## Human herpesvirus 1 UL48 Tegument protein VP16

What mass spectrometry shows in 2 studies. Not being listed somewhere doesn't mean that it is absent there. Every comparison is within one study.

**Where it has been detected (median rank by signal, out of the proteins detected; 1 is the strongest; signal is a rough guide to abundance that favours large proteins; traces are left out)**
monocyte-derived mature dendritic cells (Homo sapiens with Human alphaherpesvirus 1); rank 330 of 3900 (1 study)
monocyte-derived mature dendritic cells (Homo sapiens with Human alphaherpesvirus 2); rank 440 of 3900 (1 study)
mature monocyte-derived dendritic cells (Homo sapiens with human herpesvirus 1); rank 460 of 3800 (1 study)
mature monocyte-derived dendritic cells (Homo sapiens with human herpesvirus 2); rank 490 of 3800 (1 study)
iPSC-derived neurons (Homo sapiens with Human alphaherpesvirus 1); rank 780 of 8400 (1 study)
iPSC-derived neurons (Homo sapiens with Human gammaherpesvirus 4); rank 3100 of 8400 (1 study)

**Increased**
HSV-1 (MOI 0.1, 5 days) vs mock infection — human iPSC-derived (KOLF2.1J) neurons differentiated for 21 days — 19x (n=3)
HSV-1 (MOI 1, 5 days) vs mock infection — human iPSC-derived (KOLF2.1J) neurons differentiated for 21 days — 21x (n=3)
HSV-1 (MOI 5, 5 days) vs mock infection — human iPSC-derived (KOLF2.1J) neurons differentiated for 21 days — 21x (n=3)
HSV-1 infection (8 h) vs mock infection — monocyte-derived mature dendritic cells generated in culture from human blood — 66x (n=3)
HSV-2 infection (8 h) vs mock infection — monocyte-derived mature dendritic cells generated in culture from human blood — 53x (n=3)
HSV-1 infection (16 h) vs mock infection — monocyte-derived mature dendritic cells generated in culture from human blood — 170x (n=3)
HSV-2 infection (16 h) vs mock infection — monocyte-derived mature dendritic cells generated in culture from human blood — 230x (n=3)